Cpped1 – Serine/threonine-protein phosphatase CPPED1 in Mus musculus

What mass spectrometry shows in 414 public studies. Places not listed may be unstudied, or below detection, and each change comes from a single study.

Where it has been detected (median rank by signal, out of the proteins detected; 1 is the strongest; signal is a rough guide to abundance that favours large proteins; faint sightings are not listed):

- renal proximal tubule cells — rank 740 of 2000 (1 study)
- soleus muscle — rank 1200 of 4500 (6 studies, 950 to 2000)
- astrocytes — rank 1400 of 6800 (2 studies, 760 to 2100)
- urine — rank 810 of 2000 (1 study)
- nucleus pulposus — rank 1200 of 4300 (1 study)
- kidney glomerulus — rank 1800 of 8800 (1 study)
- podocytes — rank 1600 of 7400 (1 study)
- rectus femoris muscle — rank 1000 of 2700 (1 study)
- bEnd.3 cells — rank 1500 of 5300 (2 studies)
- heart infarct border zone — rank 1100 of 2900 (1 study)
- paw skin — rank 1800 of 6900 (2 studies)
- pericytes — rank 1600 of 5000 (1 study)
- lens fiber cells — rank 1100 of 2300 (1 study)
- skeletal muscle — rank 1300 of 3600 (13 studies, middle half 1200 to 1600)
- intestine — rank 1700 of 6000 (4 studies, 450 to 2700)
- calvarial osteoblasts — rank 1600 of 4800 (1 study)
- right ventricle — rank 1600 of 4900 (3 studies, 1500 to 1600)
- epididymal white adipose tissue — rank 1700 of 5500 (4 studies, 980 to 2200)
- IMG microglial cells — rank 2000 of 7700 (2 studies, 1700 to 2300)
- mammary tumor cells — rank 1200 of 2700 (1 study)
- left ventricle — rank 1600 of 4900 (4 studies, 1400 to 1700)
- liver — rank 1700 of 5100 (77 studies, middle half 1300 to 2400)
- spinal cord stem cell cultures — rank 1700 of 4900 (1 study)
- thoracic aorta — rank 2200 of 7900 (1 study)
- Paneth cells (Mus musculus with Salmonella enterica) — rank 1700 of 4600 (1 study)
- heart — rank 1600 of 4000 (24 studies, middle half 1200 to 1900)
- Paneth cells — rank 1700 of 4600 (1 study)
- skin fibroblasts — rank 1800 of 5400 (1 study)
- immortalized bone marrow-derived macrophages — rank 1700 of 4400 (5 studies, 1300 to 3800)
- jejunum — rank 1900 of 5400 (3 studies, 1200 to 2500)
- brown adipose tissue — rank 1800 of 4600 (9 studies, middle half 1500 to 2200)
- cortical cultures (Mus musculus with Human alphaherpesvirus 1) — rank 1700 of 4100 (1 study)
- sciatic nerve — rank 1900 of 5500 (6 studies, 1400 to 2500)
- cortical astrocytes — rank 2100 of 6500 (1 study)
- reprogrammed hepatocytes — rank 1700 of 3800 (1 study)
- AML12 cells — rank 2000 of 5600 (2 studies)
- NIH-3T3 cells — rank 1900 of 4900 (5 studies, 1200 to 3400)
- quadriceps muscle — rank 1500 of 3100 (3 studies, 880 to 2200)
- adipose tissue — rank 2200 of 6500 (1 study)
- cecum — rank 1800 of 4200 (1 study)
- osteoclasts — rank 1600 of 3400 (1 study)
- visceral adipose tissue — rank 2200 of 6300 (2 studies, 1500 to 3000)
- cortical cultures — rank 1800 of 4200 (1 study)
- cultured microglia — rank 2300 of 7000 (1 study)
- kidney tubules — rank 2200 of 6100 (2 studies, 1600 to 2800)
- primary myoblasts — rank 2000 of 5000 (2 studies, 1500 to 2500)
- gastrocnemius muscle — rank 1700 of 3400 (5 studies, 1000 to 2200)
- muscle-tendon junction — rank 1700 of 3400 (1 study)
- cortical thymic epithelial cells — rank 1600 of 2900 (1 study)
- C2C12 cells — rank 2300 of 6100 (2 studies, 2100 to 2500)
- Hepa 1-6 cells — rank 2300 of 6100 (2 studies, 2100 to 2500)
- muscle — rank 1700 of 3500 (1 study)
- subcutaneous adipose tissue — rank 2300 of 6200 (2 studies, 1900 to 2700)
- RAW264.7 cells (Mus musculus with Streptococcus suis) — rank 1600 of 2800 (1 study)
- colon — rank 2100 of 4800 (7 studies, 1300 to 3900)
- 3T3-L1 adipocytes — rank 1600 of 3000 (1 study)
- neural stem cells — rank 1400 of 2300 (2 studies, 790 to 2000)
- brainstem — rank 2100 of 5000 (2 studies, 2000 to 2200)
- spinal cord — rank 2200 of 5300 (2 studies, 1500 to 2900)
- cardiac outflow tract — rank 2400 of 6200 (1 study)
- glomerulus — rank 2400 of 6100 (3 studies, 2000 to 3700)
- cortex — rank 2300 of 5400 (2 studies, 2100 to 2500)
- neuroblastoma tumor — rank 2800 of 8200 (2 studies, 1200 to 4400)
- diaphragm — rank 2400 of 6100 (1 study)
- back skin — rank 1900 of 3600 (1 study)
- prefrontal cortex — rank 2500 of 6300 (2 studies, 2300 to 2600)
- kidney — rank 2300 of 5200 (22 studies, middle half 1700 to 2500)
- heart left ventricle — rank 2200 of 5000 (3 studies, 1500 to 2300)
- tenocytes — rank 2500 of 6200 (1 study)
- gonadal white adipocytes — rank 2800 of 7600 (1 study)
- pancreatic cancer cells — rank 2700 of 7100 (1 study)
- small intestine — rank 2700 of 6900 (1 study)
- BV-2 cells — rank 2600 of 6200 (3 studies, 1300 to 3200)
- Hoxb8-derived macrophages — rank 2300 of 5100 (2 studies, 2300 to 2400)
- testis — rank 2800 of 7200 (5 studies, 1900 to 4000)
- intestinal organoids — rank 2200 of 4600 (3 studies, 1400 to 3500)
- forebrain — rank 2900 of 7600 (1 study)
- splenic red pulp macrophages — rank 2700 of 6400 (1 study)
- peripheral nerve — rank 1800 of 2900 (1 study)
- liver sinusoidal endothelial cells — rank 2700 of 6500 (1 study)
- tibialis anterior muscle — rank 1700 of 2400 (2 studies, 1300 to 2000)
- right atrium — rank 2500 of 5500 (2 studies, 2300 to 2700)
- CGR8 cells — rank 2600 of 6000 (1 study)
- N9 microglia — rank 2700 of 6300 (1 study)
- C2C12 myotubes — rank 2500 of 5300 (2 studies, 960 to 4000)
- pancreatic cancer organoids — rank 2400 of 5100 (1 study)
- spinal cord neural stem cells — rank 2500 of 5400 (1 study)
- muscle stem cells — rank 2600 of 5900 (2 studies, 1700 to 3500)
- bone marrow-derived macrophages — rank 2700 of 6300 (5 studies, 2300 to 3900)
- primary hepatocytes — rank 2400 of 4900 (2 studies, 1400 to 3400)
- colon epithelial cells — rank 3000 of 7300 (2 studies, 2900 to 3000)
- spermatogonia — rank 3000 of 7300 (1 study)
- left atrium — rank 2500 of 5300 (2 studies, 2500 to 2600)
- neural retina — rank 2600 of 5300 (1 study)
- lung — rank 3200 of 8200 (6 studies, 1900 to 5900)
- leukemia stem cells — rank 2800 of 6100 (2 studies, 2400 to 3100)
- intestinal crypts — rank 2300 of 4100 (1 study)
- Ba/F3 cells — rank 2700 of 5700 (1 study)
- stomach — rank 3100 of 7700 (3 studies, 1900 to 4600)
- microglia — rank 2800 of 6100 (6 studies, 2200 to 3500)
- embryonic fibroblasts — rank 3000 of 6800 (11 studies, middle half 2600 to 3600)
- nucleus accumbens — rank 2700 of 5400 (1 study)
- preosteoclasts — rank 2700 of 5600 (1 study)
- granulosa cells — rank 2100 of 3200 (1 study)
- dorsal root ganglion — rank 3500 of 8800 (2 studies, 3200 to 3700)
- intestinal epithelial cells — rank 3200 of 7300 (1 study)
- aorta — rank 2600 of 4800 (1 study)
- spleen — rank 3400 of 8100 (7 studies, 2600 to 5000)
- peritoneal mast cells — rank 2600 of 4700 (1 study)
- ovary — rank 3100 of 6900 (2 studies, 3100 to 3200)
- peritoneal macrophages — rank 3100 of 6800 (1 study)
- pancreas — rank 3300 of 7400 (2 studies, 3200 to 3400)
- brain — rank 3000 of 6000 (24 studies, middle half 2000 to 3600)
- retina — rank 3000 of 5900 (6 studies, 2500 to 4100)
- gonadal adipose tissue — rank 3100 of 6400 (1 study)
- macrophages — rank 2900 of 5500 (2 studies, 2600 to 3200)
- subcutaneous white adipose tissue — rank 3100 of 6100 (3 studies, 2400 to 3200)
- cerebral cortex — rank 3300 of 6800 (7 studies, 1900 to 4600)
- LLC cells — rank 3000 of 5500 (1 study)
- GT1-7 cells — rank 2500 of 3700 (1 study)
- hippocampus — rank 3100 of 5500 (19 studies, middle half 2500 to 3400)
- peritoneal exudate cells — rank 2900 of 4700 (1 study)
- thalamus — rank 4000 of 8800 (1 study)
- LM3 cells — rank 3200 of 5800 (1 study)
- proximal colon — rank 3300 of 5900 (1 study)
- preMegE bone marrow progenitors — rank 2800 of 4200 (1 study)
- round spermatids — rank 3600 of 7000 (1 study)
- cerebellum — rank 3400 of 6000 (4 studies, 2200 to 4100)
- striatum — rank 3300 of 5700 (5 studies, 1800 to 4600)
- embryonic stem cells — rank 3200 of 5400 (10 studies, middle half 2500 to 3300)
- distal colon — rank 3400 of 6000 (1 study)
- hypothalamus — rank 3700 of 7100 (3 studies, 3400 to 3800)
- spermatocytes — rank 3700 of 7000 (1 study)
- lung fibroblasts — rank 3700 of 7100 (1 study)
- retinal progenitor cells — rank 3100 of 4700 (1 study)
- cancer-associated fibroblasts — rank 3400 of 5500 (1 study)
- AML cells — rank 3400 of 5600 (1 study)
- pancreatic islets — rank 3900 of 7200 (4 studies, 3300 to 4800)
- NSC-34 cells — rank 3700 of 6300 (1 study)
- ileum — rank 3700 of 6100 (1 study)
- mammary xenograft tumor (Homo sapiens with Mus musculus) — rank 4200 of 8100 (1 study)
- large intestine — rank 4100 of 7300 (1 study)
- γδT17 cells — rank 3800 of 6100 (1 study)
- brain endothelial cells — rank 4100 of 7200 (1 study)
- B16-F10 cells — rank 4200 of 7400 (1 study)
- immortalized macrophages — rank 3400 of 4900 (1 study)
- CD8+ T cells — rank 4300 of 7700 (4 studies, 2900 to 4900)
- CD4+ T cells — rank 4200 of 7400 (3 studies, 3500 to 5100)
- gastruloids — rank 3500 of 5000 (1 study)
- lung tumor — rank 3700 of 5500 (1 study)
- cortical neurons — rank 4200 of 7000 (2 studies, 2600 to 5700)
- hepatocytes — rank 4400 of 7600 (3 studies, 1000 to 5400)
- glomeruli — rank 5100 of 9700 (1 study)
- ML-1 cells — rank 4300 of 7000 (1 study)
- pluripotent stem cells — rank 4400 of 7000 (1 study)
- thymus — rank 4700 of 7900 (2 studies, 4200 to 5100)
- hepatoma cells — rank 4900 of 8600 (1 study)
- Th2 cells — rank 4500 of 7200 (2 studies, 4200 to 4800)
- B cells — rank 4600 of 7500 (1 study)
- MIN6 cells — rank 4900 of 8300 (1 study)
- embryo head — rank 4700 of 7400 (1 study)
- lymph node T cells — rank 4700 of 7000 (1 study)
- blood progenitor cells — rank 5100 of 8300 (1 study)
- cytotoxic T cells — rank 4700 of 6800 (2 studies)
- T cells — rank 4900 of 7400 (1 study)
- spinal cord macrophages — rank 5300 of 8400 (1 study)
- fibroblasts — rank 5200 of 7900 (1 study)
- primary neurons — rank 6300 of 9200 (1 study)

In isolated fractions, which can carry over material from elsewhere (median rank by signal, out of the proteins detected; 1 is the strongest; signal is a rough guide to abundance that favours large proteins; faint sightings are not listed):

- brain microvessels, microvascular fragments — rank 1300 of 9100 (1 study)
- astrocytes, culture medium — rank 990 of 3400 (1 study)
- cerebral cortex, cytosol — rank 1600 of 8200 (1 study)
- bone marrow, cytoplasm — rank 1600 of 7300 (1 study)
- hippocampus, cytosol — rank 1700 of 7800 (1 study)
- C2C12 cells, cytoplasm — rank 1900 of 6900 (1 study)
- gonadal white adipocytes, culture medium — rank 2000 of 6900 (1 study)

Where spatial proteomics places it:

- cytoplasm — liver

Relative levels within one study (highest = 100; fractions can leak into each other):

- right ventricle 100, left ventricle 79, right atrium 46, left atrium 40
- BV-2 cells 100, cultured microglia 43, microglia 41
- heart 100, skeletal muscle 95, kidney 52, subcutaneous white adipose tissue 50, down to spleen 13
- paw skin 100, sciatic nerve 83, dorsal spinal cord 80, dorsal root ganglion 47

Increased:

- secreted proteins in concentrated culture supernatant of mouse 9091 pancreatic cancer cells | trametinib plus nintedanib (3 days) vs untreated | 1.7-fold (n=3)
- secreted proteins in concentrated culture supernatant of mouse 9091 pancreatic cancer cells | trametinib plus nintedanib (7 days) vs untreated | 1.7-fold (n=3)
- B cells purified from lymph nodes of adult C57BL/6 mice | anti-IgM + anti-CD40 (40 h) vs naive | quantified only in IgM + CD40 (n=3)
- B cells purified from lymph nodes of adult C57BL/6 mice | anti-IgM + anti-CD40 + IL-4 (40 h) vs naive | quantified only in IgM + CD40 + IL-4 (n=3)
- B cells purified from lymph nodes of adult C57BL/6 mice | anti-IgM + IL-4 (40 h) vs naive | quantified only in IgM + IL-4 (n=3)
- CD8+ T cells from wild-type mice | CD3/CD28 stimulation for 48 h vs not stimulated, Foxk1 knockout | 3.3-fold (n=4)
- mouse embryonic fibroblasts and early iPSC colonies during reprogramming with Yamanaka factors | day 3 vs day 0 of reprogramming, wild-type | 3.2-fold (n=3)
- mouse embryonic stem cell-derived gastruloids | 96 h vs 0 h | 1.6-fold (n=3)
- mouse embryonic stem cell-derived gastruloids | 120 h vs 0 h | 1.6-fold (n=3)
- inguinal white adipose tissue of adult male C57BL/6J mice | high-fat diet-induced obesity vs chow-fed control | 2.2-fold (n=5)
- mini-gut organoids grown from mouse Lgr5+ intestinal stem cells in Matrigel | differentiated enterocyte-like state (Wnt inhibition with IWP-2) vs crypt-like state (Wnt stimulation with CHIR99021) | 1.7-fold (n=3)
- mini-gut organoids grown in Matrigel from mouse Lgr5+ intestinal stem cells | differentiated (Wnt inhibition, IWP-2) vs crypt-like (Wnt stimulation, CHIR99021) | 1.7-fold (n=3)
- mouse kidney medullary (KM) cells | ethanol vs untreated, in Bbs4 knockout cells | quantified only in Bbs4 KO EtOH (n=3)
- liver of 1-year-old mice | Fbxl4 knockout vs wild type | 1.4-fold (n=3)
- lung tissue of mice | bleomycin-induced fibrosis at day 28 vs healthy day 0 | 1.6-fold (n=4)
- allograft tumors of mouse melanoma cells grown in C57BL/6 mice | Ndufs4 knockout vs non-targeting control | 1.4-fold (n=4)

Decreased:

- conditioned medium of lethally irradiated mouse 3T3-J2 fibroblast feeder cells | low-quality vs standard-quality feeder layer, medium at 6 h | 2.4-fold (n=3)
- mouse brain endothelial bEnd.3 cells | 5 uM corticosterone (24 h) vs medium control | 1.8-fold (n=5)
- interscapular brown adipose tissue of mice | high-fat diet vs normal chow diet | 1.3-fold (n=4)
- EpCAM+ colonic epithelial cells sorted from distal colon of C57BL/6 mice | wild-type C. rodentium-attached cells (6 dpi) vs uninfected | 2.7-fold (n=3)
- EpCAM+ colonic epithelial cells sorted from distal colon of C57BL/6 mice | CRM12 C. rodentium-attached cells (6 dpi) vs uninfected | 2.3-fold (n=3)
- EpCAM+ colonic epithelial cells sorted from distal colon of C57BL/6 mice | C. rodentium-attached vs non-attached cells, CRM12 infection at 6 dpi | 1.3-fold (n=3)
- mouse embryonic fibroblasts and early iPSC colonies during reprogramming with Yamanaka factors | CYLD-deficient vs wild-type, day 3 of reprogramming | 3.4-fold (n=3)
- mouse embryonic fibroblasts and early iPSC colonies during reprogramming with Yamanaka factors | CYLD-deficient vs wild-type, day 4 of reprogramming | 2.8-fold (n=3)
- mouse embryonic stem cells (E14TG2a) differentiated towards epiblast-like cells | 48 h of epiblast-like cell induction vs untreated | 2.2-fold (n=4)
- mouse embryonic stem cells (E14TG2a) differentiated towards epiblast-like cells | 72 h of epiblast-like cell induction vs untreated | 2.2-fold (n=4)
- mouse E14Tg2a embryonic stem cells | serum/LIF steady state vs 2iL ground state | 1.8-fold (n=3)
- mouse E14Tg2a embryonic stem cells | epiblast-like stem cells (72 h) vs 2iL ground state | 1.9-fold (n=3)
- mouse E14Tg2a embryonic stem cells | 2iL to serum/LIF for 3 days vs 2iL | 2.5-fold (n=3)
- mouse E14Tg2a embryonic stem cells | 2iL to serum/LIF for 7 days vs 2iL | 1.6-fold (n=3)
- epiblast-like cells differentiated for 48 h from mouse J1 embryonic stem cells vs naive mouse J1 embryonic stem cells cultured in 2i/LIF | epiblast-like cells (48 h differentiation) vs naive embryonic stem cells, both wild type | 2.9-fold (n=3)
- immortalized bone-marrow-derived macrophages from mice | Pam3CSK4 (100 ng/mL, 6 h) vs untreated | 1.5-fold (n=3)
- intestinal epithelial cells isolated from the colon of mice | wild-type Citrobacter rodentium infection vs uninfected | 1.6-fold (n=2)
- mouse embryonic fibroblast (MEF) cells | osmotic stress (sucrose 450 mosm/L, 24 h) vs control medium, both Bpgm knockdown | 2.4-fold (n=5)
- mouse NIH/3T3 fibroblasts | cycloheximide vs control | 1.6-fold (n=4)
- oocytes isolated from mouse ovaries | postnatal day 15 vs day 10 | 1.8-fold (n=6)
- primary hepatocytes isolated from liver of adult male C57BL/6NTac mice and 2D-cultured vs liver of adult male C57BL/6NTac mice | 24 h 2D culture of primary hepatocytes vs whole liver | 1.6-fold (n=8)
- spleen of C57BL/6J mice | 4 weeks vs 1 week of age | 1.6-fold (n=10)

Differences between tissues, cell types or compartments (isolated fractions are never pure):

- Mus musculus | dorsal spinal cord vs dorsal root ganglia | 1.7-fold higher (n=6)
- FACS-sorted cells from mouse embryonic stem cell-derived gastruloids | BFP-positive vs reporter-negative cells | 2.5-fold lower (n=3)
- heart tissue of mice | left atrium vs left ventricle | 2-fold lower (n=3)
- Mus musculus | liver vs brain | 1.4-fold higher (n=2)
- Mus musculus | pDC vs cDC2 | 2-fold higher (n=4)
- heart tissue of mice | right atrium vs right ventricle | 2.1-fold lower (n=3)
- soleus muscle of mice, dissected into parts | tendon vs central muscle | 4.3-fold lower (n=4)
- soleus muscle of mice, dissected into parts | tendon vs muscle-tendon junction | 4.3-fold lower (n=4)